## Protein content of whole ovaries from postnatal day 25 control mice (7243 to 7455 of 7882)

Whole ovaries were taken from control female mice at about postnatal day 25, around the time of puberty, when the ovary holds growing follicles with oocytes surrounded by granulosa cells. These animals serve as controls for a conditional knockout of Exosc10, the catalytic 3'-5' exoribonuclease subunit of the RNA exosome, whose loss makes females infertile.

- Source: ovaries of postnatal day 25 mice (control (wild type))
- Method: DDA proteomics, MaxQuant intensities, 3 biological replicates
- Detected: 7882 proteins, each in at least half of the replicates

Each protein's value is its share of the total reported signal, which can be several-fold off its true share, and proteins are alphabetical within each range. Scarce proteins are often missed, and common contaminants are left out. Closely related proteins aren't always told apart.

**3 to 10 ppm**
Acsm3 (Acyl-coenzyme A synthetase ACSM3, mitochondrial); Actmap (Actin maturation protease); Adcy7 (Adenylate cyclase type 7); Adgrl1 (Adhesion G protein-coupled receptor L1); Adgrl3 (Adhesion G protein-coupled receptor L3); Aebp2 (Zinc finger protein AEBP2); Ajuba (LIM domain-containing protein ajuba); Ak6 (Adenylate kinase isoenzyme 6); Alg3 (Dol-P-Man:Man(5)GlcNAc(2)-PP-Dol alpha-1,3-mannosyltransferase); Alms1 (Centrosome-associated protein ALMS1); Ankib1 (Ankyrin repeat and IBR domain-containing protein 1); Ankrd54 (Ankyrin repeat domain-containing protein 54); Aox3 (Aldehyde oxidase 3); Apob (Apolipoprotein B-100); Arhgap22 (Rho GTPase-activating protein 22); Arhgap24 (Rho GTPase-activating protein 24); Arrdc1 (Arrestin domain-containing protein 1); Art3 (Ecto-ADP-ribosyltransferase 3); Atg2a (Autophagy-related protein 2 homolog A); Bbs1 (BBSome complex member BBS1); Bcl2l11 (Bcl-2-like protein 11); Bltp3b (Bridge-like lipid transfer protein family member 3B).
Bmper (BMP-binding endothelial regulator protein); Bnip3 (BCL2/adenovirus E1B 19 kDa protein-interacting protein 3); Bora (Protein aurora borealis); Brca1 (Breast cancer type 1 susceptibility protein homolog); C1qtnf6 (Complement C1q tumor necrosis factor-related protein 6); C2cd5 (C2 domain-containing protein 5); Camk1d (Calcium/calmodulin-dependent protein kinase type 1D); Castor1 (Cytosolic arginine sensor for mTORC1 subunit 1); Cc2d2a (Coiled-coil and C2 domain-containing protein 2A); Ccdc61 (Centrosomal protein CCDC61); Ccnl2 (Cyclin-L2); Cd163 (Scavenger receptor cysteine-rich type 1 protein M130); Cdca2 (Cell division cycle-associated protein 2); Cdh1 (Cadherin-1); Cdh13 (Cadherin-13); Celsr1 (Cadherin EGF LAG seven-pass G-type receptor 1); Cenpe (Centromere-associated protein E); Cep76 (Centrosomal protein of 76 kDa); Chchd1 (Small ribosomal subunit protein mS37); Chst12 (Carbohydrate sulfotransferase 12); Cntn4 (Contactin-4); Col26a1 (Collagen alpha-1(XXVI) chain).
Cpeb4 (Cytoplasmic polyadenylation element-binding protein 4); Csnk1e (Casein kinase I isoform epsilon); Cyld (Ubiquitin carboxyl-terminal hydrolase CYLD); Cyp2j6 (Cytochrome P450 2J6); Daam1 (Disheveled-associated activator of morphogenesis 1); Dapk3 (Death-associated protein kinase 3); Dcp2 (m7GpppN-mRNA hydrolase); Ddx28 (Probable ATP-dependent RNA helicase DDX28); Deaf1 (Deformed epidermal autoregulatory factor 1 homolog); Dennd5a (DENN domain-containing protein 5A); Depdc7 (DEP domain-containing protein 7); Dmwd (Dystrophia myotonica WD repeat-containing protein); Dnajc28 (DnaJ homolog subfamily C member 28); Dock11 (Dedicator of cytokinesis protein 11); Dus2 (tRNA-dihydrouridine(20) synthase [NAD(P)+]-like); Edrf1 (Erythroid differentiation-related factor 1); Eef2kmt (Protein-lysine N-methyltransferase EEF2KMT); Egfl7 (Epidermal growth factor-like protein 7); Elp6 (Elongator complex protein 6); Epb42 (Protein 4.2); Eps8l2 (Epidermal growth factor receptor kinase substrate 8-like protein 2); Esco2 (N-acetyltransferase ESCO2).
Esyt3 (Extended synaptotagmin-3); Ezhip (EZH inhibitory protein); Fam168b (Myelin-associated neurite-outgrowth inhibitor); Fam221a (Protein FAM221A); Farp2 (FERM, ARHGEF and pleckstrin domain-containing protein 2); Fastkd5 (FAST kinase domain-containing protein 5, mitochondrial); Fat4 (Protocadherin Fat 4); Fcf1 (rRNA-processing protein FCF1 homolog); Fggy (FGGY carbohydrate kinase domain-containing protein); Fhip1b (FHF complex subunit HOOK-interacting protein 1B); Fzr1 (Fizzy-related protein homolog); Gas1 (Growth arrest-specific protein 1); Gm12250 (Interferon-gamma-inducible GTPase 10); Gmfg (Glia maturation factor gamma); Gnb5 (Guanine nucleotide-binding protein subunit beta-5); Gtf2h1 (General transcription factor IIH subunit 1); Gtpbp8 (GTP-binding protein 8); H2-Aa (H-2 class II histocompatibility antigen, A-B alpha chain); H2-Q8 (H-2 class I histocompatibility antigen, Q8 alpha chain); H2-Q9 (H-2 class I histocompatibility antigen, Q9 alpha chain); Hecw2 (E3 ubiquitin-protein ligase HECW2); Helz (Probable helicase with zinc finger domain).
Helz2 (3'-5' exoribonuclease HELZ2); Hid1 (Protein HID1); Hmcn1 (Hemicentin-1); Hoxc8 (Homeobox protein Hox-C8); Hps5 (BLOC-2 complex member HPS5); Igfbp2 (Insulin-like growth factor-binding protein 2); Il17ra (Interleukin-17 receptor A); Inmt (Indolethylamine N-methyltransferase); Ip6k1 (Inositol hexakisphosphate kinase 1); Itprip (Inositol 1,4,5-trisphosphate receptor-interacting protein); Kat2b (Histone acetyltransferase KAT2B); Kat5 (Histone acetyltransferase KAT5); Kif20a (Kinesin-like protein KIF20A); Lrp4 (Low-density lipoprotein receptor-related protein 4); Lrrc8d (Volume-regulated anion channel subunit LRRC8D); Lsamp (Limbic system-associated membrane protein); Ltbp2 (Latent-transforming growth factor beta-binding protein 2); Map3k2 (Mitogen-activated protein kinase kinase kinase 2); Map4k3 (Mitogen-activated protein kinase kinase kinase kinase 3); Marf1 (Meiosis regulator and mRNA stability factor 1); Masp2 (Mannan-binding lectin serine protease 2); Mast4 (Microtubule-associated serine/threonine-protein kinase 4).
Mcm8 (DNA helicase MCM8); Mdk (Midkine); Mdm1 (Nuclear protein MDM1); Med26 (Mediator of RNA polymerase II transcription subunit 26); Megf6 (Multiple epidermal growth factor-like domains protein 6); Mlx (Max-like protein X); Mmrn1 (Multimerin-1); Mrm1 (rRNA methyltransferase 1, mitochondrial); Msl2 (E3 ubiquitin-protein ligase MSL2); Msrb1 (Methionine-R-sulfoxide reductase B1); Mtmr12 (Myotubularin-related protein 12); Mtrr (Methionine synthase reductase); Mtus1 (Microtubule-associated tumor suppressor 1 homolog); Ndufaf6 (NADH dehydrogenase (ubiquinone) complex I, assembly factor 6); Nf2 (Merlin); Nhsl3 (NHS-like protein 3); Nom1 (Nucleolar MIF4G domain-containing protein 1); Nthl1 (Endonuclease III-like protein 1); Ofd1 (Centriole and centriolar satellite protein OFD1); Pdia2 (Protein disulfide-isomerase A2); Pex12 (Peroxisome assembly protein 12); Pick1 (PRKCA-binding protein).
Pigb (GPI alpha-1,2-mannosyltransferase 3); Pigm (GPI alpha-1,4-mannosyltransferase I, catalytic subunit); Pign (GPI ethanolamine phosphate transferase 1); Pitpnm1 (Membrane-associated phosphatidylinositol transfer protein 1); Plekha7 (Pleckstrin homology domain-containing family A member 7); Plekhh2 (Pleckstrin homology domain-containing family H member 2); Pnpla7 (Patatin-like phospholipase domain-containing protein 7); Polk (DNA polymerase kappa); Ppp2r5b (Serine/threonine-protein phosphatase 2A 56 kDa regulatory subunit beta isoform); Prkd1 (Serine/threonine-protein kinase D1); Proc (Vitamin K-dependent protein C); Proz (Vitamin K-dependent protein Z); Prr14 (Proline-rich protein 14); Ptprz1 (Receptor-type tyrosine-protein phosphatase zeta); Pttg1 (Securin); Rab3a (Ras-related protein Rab-3A); Rab43 (Ras-related protein Rab-43); Reln (Reelin); Rest (RE1-silencing transcription factor); Retsat (All-trans-retinol 13,14-reductase); Rgp1 (RAB6A-GEF complex partner protein 2); Ric8b (Chaperone Ric-8B).
Rnf11 (RING finger protein 11); Rnf169 (E3 ubiquitin-protein ligase RNF169); Rpain (RPA-interacting protein); Rpgrip1l (Protein fantom); Sbf2 (Myotubularin-related protein 13); Sbspon (Somatomedin-B and thrombospondin type-1 domain-containing protein); Sdk1 (Protein sidekick-1); Sema3g (Semaphorin-3G); Serac1 (Protein SERAC1); Setd5 (Histone-lysine N-methyltransferase SETD5); Shprh (E3 ubiquitin-protein ligase SHPRH); Slc29a3 (Equilibrative nucleoside transporter 3); Sntg2 (Gamma-2-syntrophin); Snx14 (Sorting nexin-14); Sp110 (Sp110 nuclear body protein); Spag1 (Sperm-associated antigen 1); Spg11 (Spatacsin); Spp2 (Secreted phosphoprotein 24); Sppl2b (Signal peptide peptidase-like 2B); Srf (Serum response factor); Stard3nl (STARD3 N-terminal-like protein); Stk11ip (Serine/threonine-protein kinase 11-interacting protein).
Suco (SUN domain-containing ossification factor); Sult1a1 (Sulfotransferase 1A1); Sytl2 (Synaptotagmin-like protein 2); Taf9b (Transcription initiation factor TFIID subunit 9B); Tasor2 (Protein TASOR 2); Tatdn3 (Putative deoxyribonuclease TATDN3); Tcaf1 (TRPM8 channel-associated factor 1); Tcea3 (Transcription elongation factor A protein 3); Tctn2 (Tectonic-2); Tgfbr1 (TGF-beta receptor type-1); Thap12 (52 kDa repressor of the inhibitor of the protein kinase); Tmsb4x (Thymosin beta-4); Tmtc4 (Protein O-mannosyl-transferase TMTC4); Tnfaip8 (Tumor necrosis factor alpha-induced protein 8); Tnip2 (TNFAIP3-interacting protein 2); Traf7 (E3 ubiquitin-protein ligase TRAF7); Trdmt1 (tRNA (cytosine(38)-C(5))-methyltransferase); Trerf1 (Transcriptional-regulating factor 1); Trim34b (E3 ubiquitin-protein ligase TRIM34B); Trim65 (E3 ubiquitin-protein ligase TRIM65); Trpc4ap (Short transient receptor potential channel 4-associated protein); Tti1 (TELO2-interacting protein 1 homolog).
Ulk1 (Serine/threonine-protein kinase ULK1); Unkl (Putative E3 ubiquitin-protein ligase UNKL); Uvssa (UV-stimulated scaffold protein A); Wdr47 (WD repeat-containing protein 47); Wdsub1 (WD repeat, SAM and U-box domain-containing protein 1); Xylt2 (Xylosyltransferase 2); Zbtb33 (Transcriptional regulator Kaiso); Zcchc3 (Zinc finger CCHC domain-containing protein 3); Zfta (Zinc finger translocation-associated protein); Znf316 (Zinc finger protein 316); Znf467 (Zinc finger protein 467); Znf574 (Zinc finger protein 574); Znf579 (Zinc finger protein 579); Znf865 (Zinc finger protein 865); Zyg11b (Protein zyg-11 homolog B).